Title: Mus musculus Camkmt Calmodulin-lysine N-methyltransferase [Q3U2J5]

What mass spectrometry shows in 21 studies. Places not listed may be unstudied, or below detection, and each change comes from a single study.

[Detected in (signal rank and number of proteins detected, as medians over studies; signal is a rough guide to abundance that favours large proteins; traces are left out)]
* bone marrow inflammatory monocytes — #1600 of 6700 (1 study)
* hypothalamus — #2300 of 6200 (2 studies, 690 to 3900)
* oocytes — #1800 of 3700 (1 study)
* late 1-cell embryo — #2600 of 5200 (2 studies, 2500 to 2800)
* late 2-cell embryo — #2700 of 5200 (2 studies, 2400 to 3100)
* MII oocytes — #2800 of 5200 (2 studies, 2700 to 2900)
* pancreatic islets — #3700 of 8500 (2 studies, 3100 to 4200)
* MIN6 cells — #4100 of 8300 (1 study)
* kidney — #3900 of 6800 (1 study)
* cortical astrocytes — #4000 of 6500 (1 study)
* spermatocytes — #4400 of 7000 (1 study)
* NSC-34 cells — #4200 of 6300 (1 study)
* pluripotent stem cells — #4500 of 7000 (1 study)
* thoracic aorta — #5100 of 7900 (1 study)
* brain — #5600 of 8300 (3 studies, 4700 to 5700)
* primary neurons — #6000 of 9200 (1 study)
* striatum — #6100 of 8800 (1 study)

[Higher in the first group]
* beta-cell Vps41 knockout vs floxed control, in pancreatic islets of female mice: 1.9× (n=3)

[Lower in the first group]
* Myc knockout vs control, in splenic follicular B cells from mice, sorted and activated in culture with anti-IgM and IL-4 for 24 h: quantified only in Control (n=3)
* early pachytene vs zygotene spermatocytes, in sorted male germ cells from mouse testis: 2× (n=3)